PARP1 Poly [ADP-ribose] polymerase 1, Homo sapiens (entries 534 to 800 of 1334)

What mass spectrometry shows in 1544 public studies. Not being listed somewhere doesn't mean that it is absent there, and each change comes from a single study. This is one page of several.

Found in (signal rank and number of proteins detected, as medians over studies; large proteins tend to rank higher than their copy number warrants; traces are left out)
- MO3.13 cells | no. 370 of 2000 (2 studies, 190 to 560)
- ABC-1 cells | no. 480 of 3300 (1 study)
- JSQ-3 cells | no. 480 of 3300 (1 study)
- trophoblast stem cells | no. 610 of 5200 (2 studies, 370 to 840)
- SiHa cells | no. 320 of 1400 (1 study)
- BT-20 cells | no. 660 of 6000 (2 studies, 130 to 1200)
- cerebellar white matter | no. 260 of 890 (1 study)
- trophectoderm stem cells | no. 470 of 3000 (1 study)
- podocytes | no. 440 of 2700 (2 studies, 360 to 520)
- colon | no. 570 of 4300 (9 studies, middle half 470 to 940)
- cortical neurons | no. 400 of 2200 (1 study)
- ileum | no. 520 of 3500 (1 study)
- LGG275 astrocytoma cells | no. 640 of 5300 (1 study)
- H1975 cells | no. 480 of 3000 (1 study)
- LN-229 cells | no. 390 of 2000 (2 studies, 370 to 400)
- iPSC-derived neural stem cells | no. 340 of 1500 (1 study)
- ES-2 cells | no. 620 of 4800 (1 study)
- oral squamous cell carcinoma | no. 600 of 4600 (1 study)
- U-87 MG cells | no. 640 of 5200 (4 studies, 300 to 900)
- MSTO-211H spheroids | no. 170 of 360 (1 study)
- ascending colon | no. 420 of 2300 (1 study)
- CaOV3 cells | no. 640 of 5000 (1 study)
- HPAC cells | no. 440 of 2400 (3 studies, 260 to 760)
- A549-ACE2 cells (Homo sapiens with Severe acute respiratory syndrome-related coronavirus) | no. 680 of 5700 (1 study)
- ARPE-19 cells | no. 730 of 6600 (2 studies, 220 to 1200)
- iPSC-derived dopaminergic neurons | no. 850 of 8800 (1 study)
- iPSC-derived macrophages | no. 610 of 4500 (4 studies, 390 to 2000)
- H1299 cells | no. 780 of 7300 (3 studies, 480 to 2600)
- Caki-2 cells | no. 420 of 2100 (2 studies, 300 to 530)
- SCC-25 cells | no. 530 of 3300 (1 study)
- colon mucosa | no. 580 of 3700 (4 studies, 460 to 700)
- WM989-A6-G3 cells | no. 160 of 280 (1 study)
- high-grade glioma | no. 560 of 3500 (2 studies, 330 to 780)
- OMM2.5 cells | no. 550 of 3400 (1 study)
- kidney endothelial cells | no. 880 of 8500 (1 study)
- olfactory neuroepithelial cells | no. 520 of 2900 (1 study)
- bone marrow mesenchymal stem cells | no. 610 of 4000 (3 studies, 180 to 860)
- MFM223 and MDA-MB-231 cells | no. 800 of 6900 (1 study)
- pancreatic ductal adenocarcinoma cells | no. 370 of 1400 (1 study)
- Huh-7 Lunet cells | no. 510 of 2700 (1 study)
- SK-HEP-1 cells | no. 590 of 3600 (1 study)
- H226 cells | no. 550 of 3100 (1 study)
- Caki-1 cells | no. 460 of 2200 (3 studies, 310 to 760)
- Huh7 cells (Homo sapiens with Dengue virus) | no. 420 of 1800 (1 study)
- 143B cells | no. 660 of 4500 (1 study)
- RERF-LC-KJ cells | no. 580 of 3300 (1 study)
- SQ20B cells | no. 570 of 3200 (1 study)
- cartilage chondrocytes | no. 560 of 3100 (1 study)
- RT-112 cells | no. 520 of 2600 (2 studies, 77 to 960)
- distal colon | no. 400 of 1600 (1 study)
- RCC4 cells | no. 820 of 6300 (1 study)
- imBMEP-A cells | no. 610 of 3500 (1 study)
- epithelial cells | no. 550 of 2900 (1 study)
- BEAS-2B cells | no. 520 of 2500 (3 studies, 190 to 670)
- thyroid gland | no. 670 of 4100 (2 studies, 480 to 860)
- cancer-associated fibroblasts | no. 860 of 6700 (2 studies, 470 to 1200)
- HPDE cells | no. 530 of 2500 (1 study)
- ReN-derived astrocytes | no. 510 of 2300 (1 study)
- differentiated neurons | no. 600 of 3200 (1 study)
- glioblastoma primary cells | no. 590 of 3200 (1 study)
- umbilical vein endothelial cells | no. 680 of 4100 (6 studies, 220 to 1100)
- colorectal adenoma | no. 770 of 5200 (2 studies, 760 to 770)
- intrahepatic cholangiocarcinoma cell lines | no. 550 of 2700 (1 study)
- KGN cells | no. 680 of 4100 (3 studies, 420 to 1000)
- lung endothelial cells | no. 990 of 8500 (1 study)
- transplanted colon organoids | no. 740 of 4700 (1 study)
- LX-2 cells | no. 920 of 7300 (2 studies, 800 to 1000)
- H1688 cells | no. 500 of 2200 (1 study)
- liver endothelial cells | no. 1000 of 8400 (1 study)
- proximal colon | no. 430 of 1600 (1 study)
- paraganglioma | no. 650 of 3500 (1 study)
- QH cells | no. 660 of 3500 (1 study)
- HGEK-16 gingival keratinocytes (Homo sapiens with Aggregatibacter actinomycetemcomitans) | no. 640 of 3300 (1 study)
- neuroepithelial stem cells | no. 640 of 3200 (1 study)
- iPSC-derived microglia | no. 770 of 4800 (4 studies, 150 to 1900)
- cholangiocytes | no. 970 of 7500 (1 study)
- cerebral cortex | no. 830 of 5500 (5 studies, 240 to 2500)
- liver metastasis | no. 950 of 7000 (1 study)
- decidua | no. 490 of 1900 (1 study)
- RPE1 cells | no. 630 of 3000 (5 studies, 580 to 970)
- brain | no. 760 of 4500 (4 studies, 490 to 1700)
- IMR-90 cells | no. 1000 of 7500 (1 study)
- endothelial colony forming cells | no. 1100 of 8300 (1 study)
- blastocyst | no. 890 of 5800 (1 study)
- PANC-1 and stellate cell co-culture | no. 550 of 2200 (1 study)
- nasal epithelium ALI culture | no. 780 of 4300 (1 study)
- white matter | no. 600 of 2600 (5 studies, 120 to 1100)
- HPAF-II cells | no. 620 of 2700 (3 studies, 570 to 720)
- placenta | no. 550 of 2100 (2 studies, 260 to 830)
- intermediate monocytes | no. 780 of 4100 (1 study)
- 786-O cells | no. 530 of 1900 (2 studies, 370 to 700)
- colorectal tumor | no. 780 of 4000 (5 studies, 470 to 1500)
- anterior lens capsule | no. 910 of 5500 (1 study)
- CFPAC-1 cells | no. 580 of 2200 (2 studies, 530 to 630)
- hippocampal graft (Homo sapiens with Mus musculus) | no. 1100 of 7600 (1 study)
- nasal epithelium ALI culture (Homo sapiens with Severe acute respiratory syndrome coronavirus 2) | no. 810 of 4300 (1 study)
- CuFi-5 cells | no. 750 of 3700 (1 study)
- heart left ventricle | no. 930 of 5500 (3 studies, 520 to 2100)
- HK-2 cells | no. 850 of 4600 (2 studies, 550 to 1200)
- Hs 766T cells | no. 620 of 2400 (2 studies, 490 to 740)
- breast | no. 600 of 2300 (6 studies, 170 to 1400)
- valve interstitial cells | no. 1100 of 7600 (1 study)
- H292 cells | no. 520 of 1700 (1 study)
- choroid plexus organoids | no. 1000 of 6300 (1 study)
- teratoma | no. 740 of 3400 (1 study)
- HGEK-16 gingival keratinocytes | no. 710 of 3100 (1 study)
- iris | no. 680 of 2800 (1 study)
- jejunal enteroids | no. 1100 of 6700 (1 study)
- cardiac endothelial cells | no. 1200 of 8400 (1 study)
- epidermis | no. 660 of 2600 (1 study)
- Huh7 cells (Homo sapiens with Zika virus) | no. 550 of 1800 (1 study)
- myospheres | no. 650 of 2500 (1 study)
- kidney cortex | no. 730 of 3100 (3 studies, 240 to 1200)
- metastatic tumor | no. 600 of 2100 (1 study)
- dentate gyrus | no. 920 of 4900 (1 study)
- NCM460 cells | no. 490 of 1300 (1 study)
- SUIT-2 cells | no. 630 of 2300 (2 studies, 570 to 700)
- prostate | no. 670 of 2500 (3 studies, 440 to 1400)
- C3A cells | no. 780 of 3400 (1 study)
- articular chondrocytes | no. 1100 of 7200 (1 study)
- EBC-1 cells | no. 940 of 5000 (2 studies, 800 to 1100)
- cerebellum | no. 820 of 3700 (4 studies, 390 to 1100)
- colon submucosa/wall | no. 740 of 3000 (1 study)
- pancreatic ductal adenocarcinoma xenograft (Homo sapiens with Mus musculus) | no. 720 of 2800 (1 study)
- HGEK-16 gingival keratinocytes (Homo sapiens with Aggregatibacter aphrophilus) | no. 780 of 3300 (1 study)
- head and neck squamous cell carcinoma tumor | no. 1300 of 9200 (1 study)
- HGEK-16 gingival keratinocytes (Homo sapiens with Aggregatibacter aphrophilus with Aggregatibacter actinomycetemcomitans) | no. 790 of 3300 (1 study)
- honeycomb cyst airway | no. 820 of 3500 (1 study)
- OE19 cells | no. 790 of 3200 (1 study)
- skeletal muscle organoids | no. 420 of 920 (1 study)
- Purkinje cells | no. 810 of 3400 (1 study)
- hepatic stellate cells | no. 1100 of 6400 (1 study)
- pelvis | no. 1000 of 5400 (1 study)
- spinal cord | no. 400 of 820 (1 study)
- keratinocytes | no. 900 of 4100 (6 studies, 280 to 2400)
- HCC1937 cells | no. 900 of 4100 (1 study)
- subplate | no. 410 of 830 (1 study)
- aortic endothelial cells | no. 1100 of 6100 (2 studies, 820 to 1400)
- terminal ileum | no. 550 of 1500 (1 study)
- BT12 cells | no. 690 of 2400 (1 study)
- breast lobules | no. 430 of 900 (1 study)
- placenta barrier model | no. 1200 of 7000 (1 study)
- vestibular schwannoma | no. 340 of 530 (1 study)
- prostate tumor xenograft | no. 560 of 1500 (1 study)
- ovary | no. 870 of 3600 (2 studies, 840 to 900)
- thoracic aorta | no. 1200 of 6800 (1 study)
- SNU-387 cells | no. 1200 of 6300 (2 studies, 960 to 1400)
- trigeminal ganglion | no. 700 of 2300 (1 study)
- synovial fibroblasts | no. 1100 of 6000 (1 study)
- amniotic fluid cells | no. 770 of 2700 (1 study)
- hippocampus | no. 970 of 4200 (3 studies, 910 to 1400)
- iPSC-derived endothelial cells | no. 1200 of 6700 (1 study)
- blood outgrowth endothelial cells | no. 1400 of 8300 (1 study)
- LN-18 cells | no. 720 of 2300 (1 study)
- skin fibroblasts | no. 970 of 4100 (9 studies, middle half 840 to 1400)
- stem cell-derived islets | no. 1000 of 4700 (1 study)
- dental pulp stem cells | no. 1000 of 4400 (1 study)
- kidney tubules | no. 1100 of 5000 (1 study)
- lung airway cells | no. 600 of 1500 (1 study)
- liver spheroids | no. 1200 of 5900 (1 study)
- bone marrow-derived mesenchymal stromal cells | no. 400 of 650 (1 study)
- carotid atherosclerotic plaque | no. 1100 of 4400 (1 study)
- pancreatic cancer cell lines | no. 950 of 3500 (1 study)
- hTERT-BJ-5ta fibroblasts | no. 770 of 2300 (1 study)
- vertebra | no. 1200 of 5700 (1 study)
- mesenchymal stem cells | no. 1100 of 4800 (4 studies, 610 to 2100)
- Tig120 fibroblasts | no. 950 of 3500 (1 study)
- liver | no. 1100 of 4700 (20 studies, middle half 870 to 1500)
- olfactory mucosa | no. 940 of 3300 (1 study)
- premotor cortex | no. 990 of 3700 (1 study)
- cardiac microtissue | no. 940 of 3300 (1 study)
- granulosa cells | no. 1000 of 4000 (4 studies, 790 to 1300)
- HFF-1 cells | no. 1100 of 4700 (4 studies, 380 to 1200)
- seminal vesicle | no. 710 of 1800 (1 study)
- entorhinal cortex | no. 1200 of 4800 (1 study)
- dermal fibroblasts | no. 1300 of 5700 (9 studies, middle half 1100 to 1800)
- small airway | no. 870 of 2600 (1 study)
- adipose-derived stem cells | no. 950 of 3100 (1 study)
- bronchial epithelial cells (Homo sapiens with Severe acute respiratory syndrome coronavirus 2) | no. 1300 of 5400 (1 study)
- SGBS preadipocytes | no. 890 of 2600 (1 study)
- sonicate fluid | no. 910 of 2700 (1 study)
- monocytes | no. 940 of 2900 (4 studies, 650 to 1300)
- HCT-15 cells | no. 1300 of 5900 (2 studies, 260 to 2400)
- hepatocytes | no. 1000 of 3500 (7 studies, 840 to 1500)
- microglia | no. 1500 of 7200 (1 study)
- brainstem | no. 1100 of 4000 (1 study)
- adrenal gland | no. 1400 of 6300 (3 studies, 660 to 1500)
- bronchial epithelial cells | no. 1100 of 3600 (2 studies, 1000 to 1100)
- bronchial epithelial cells (Homo sapiens with Severe acute respiratory syndrome-related coronavirus) | no. 1300 of 5400 (1 study)
- muscle-tendon tissue | no. 980 of 3000 (1 study)
- left ventricle | no. 1300 of 5000 (5 studies, 860 to 2000)
- foreskin fibroblasts | no. 980 of 3000 (3 studies, 550 to 1200)
- meibomian gland carcinoma cells | no. 1100 of 3800 (1 study)
- macrophages | no. 1100 of 3600 (2 studies, 800 to 1400)
- frontal cortex | no. 1100 of 3500 (4 studies, 970 to 1700)
- coronary artery endothelial cells | no. 1100 of 3900 (4 studies, 280 to 1800)
- gastric tumor tissue | no. 700 of 1500 (1 study)
- esophagus | no. 1100 of 3400 (5 studies, 240 to 1100)
- 3D intestinal model | no. 610 of 1100 (1 study)
- colon goblet cells | no. 1500 of 6800 (1 study)
- substantia nigra | no. 1300 of 5000 (2 studies, 1200 to 1500)
- hematopoietic stem cells | no. 1100 of 3500 (1 study)
- lymph node | no. 850 of 2000 (1 study)
- meningioma | no. 760 of 1600 (2 studies, 140 to 1400)
- coronary artery smooth muscle cells | no. 1200 of 3700 (2 studies, 960 to 1400)
- right atrium | no. 1400 of 5200 (2 studies, 1200 to 1600)
- dorsolateral prefrontal cortex | no. 1000 of 2800 (1 study)
- CA1 region of hippocampus | no. 1400 of 5300 (1 study)
- MDA-MB-415 cells | no. 1200 of 4000 (1 study)
- germinal vesicle oocytes | no. 1500 of 6000 (1 study)
- HFF-1 cells (Homo sapiens with Monkeypox virus) | no. 1100 of 3000 (1 study)
- low-density neutrophils | no. 1100 of 3200 (1 study)
- skin | no. 1200 of 3400 (9 studies, middle half 840 to 1500)
- glomeruli | no. 1200 of 3800 (2 studies, 1100 to 1400)
- kidney | no. 1200 of 3600 (6 studies, 420 to 1600)
- embryo | no. 690 of 1200 (1 study)
- bile duct | no. 1400 of 4600 (1 study)
- hepatic progenitor cells | no. 1200 of 3400 (1 study)
- interventricular septum | no. 1500 of 5400 (1 study)
- heart | no. 1200 of 3500 (4 studies, 450 to 1600)
- duodenum | no. 700 of 1200 (1 study)
- adrenal medulla | no. 1000 of 2400 (1 study)
- olfactory bulb | no. 1100 of 3000 (2 studies, 1100 to 1200)
- vertebra bone marrow | no. 1500 of 5400 (1 study)
- primary hepatocytes | no. 1500 of 5400 (2 studies, 1200 to 1800)
- melanoma tumor | no. 1100 of 2700 (1 study)
- bone marrow mesenchymal progenitor cells | no. 1200 of 3500 (1 study)
- skeletal muscle myotubes | no. 1200 of 3400 (2 studies, 660 to 1800)
- air-liquid interface bronchial epithelial cultures (Homo sapiens with Rhinovirus C) | no. 910 of 1900 (1 study)
- medulla oblongata | no. 1100 of 2900 (1 study)
- cultured adipocytes | no. 1600 of 6000 (1 study)
- temporal cortex | no. 1500 of 4800 (2 studies, 1200 to 1700)
- left atrium | no. 1500 of 5300 (1 study)
- pelvis bone marrow | no. 1600 of 5500 (1 study)
- intracellular in epithelial cells (Pseudomonas aeruginosa with Homo sapiens) | no. 1400 of 4200 (1 study)
- aortic smooth muscle cells | no. 1500 of 5300 (1 study)
- skull bone marrow | no. 1400 of 4300 (1 study)
- HFF cells infected with parasites (Toxoplasma gondii with Homo sapiens) | no. 1400 of 4000 (1 study)
- cytotrophoblast progenitor cells | no. 1200 of 2900 (1 study)
- NUGC-4 cells | no. 1000 of 2300 (1 study)
- soleus muscle | no. 1500 of 4700 (2 studies, 1100 to 1800)
- gingival epithelial cells | no. 730 of 1100 (1 study)
- 3D intestinal model (Homo sapiens with Entamoeba histolytica) | no. 760 of 1200 (1 study)
- SNU-475 cells | no. 700 of 1000 (1 study)
- pancreatic tumor stroma | no. 960 of 1900 (1 study)
- occipital cortex | no. 1400 of 3800 (1 study)
- skeletal muscle | no. 1100 of 2600 (12 studies, middle half 1000 to 1300)
- jejunal mucosa | no. 1800 of 6400 (1 study)
- epithelium overlying fibroblastic foci | no. 1100 of 2500 (1 study)
- Huh7 cells (Homo sapiens with Poliovirus) | no. 960 of 1800 (1 study)
- motor cortex | no. 1300 of 3000 (1 study)
- anus | no. 1200 of 2600 (1 study)
- myotubes | no. 1200 of 2500 (3 studies, 1100 to 1300)
- visceral adipose tissue | no. 1100 of 2400 (2 studies, 1000 to 1200)
- liver microtissues | no. 840 of 1300 (1 study)
- monocyte-derived dendritic cells | no. 1100 of 2100 (1 study)
- neutrophils | no. 1300 of 3000 (3 studies, 1100 to 2700)
- skull | no. 1500 of 4200 (2 studies, 1500 to 1600)
- monocytes (Homo sapiens with Zika virus) | no. 1300 of 2800 (1 study)
- maternal-fetal contact region | no. 820 of 1200 (1 study)
- blood serum | no. 860 of 1300 (1 study)
- epidermis of skin equivalent | no. 1400 of 3700 (1 study)
- right atrial appendage | no. 1500 of 3900 (1 study)
- urinary bladder | no. 940 of 1600 (1 study)
- hepatocyte spheroids | no. 1400 of 3200 (3 studies, 780 to 1500)
- iPSC-derived midbrain dopaminergic neurons | no. 2000 of 6800 (2 studies, 1100 to 2800)
- monocyte-derived macrophages | no. 1800 of 5700 (6 studies, 340 to 2500)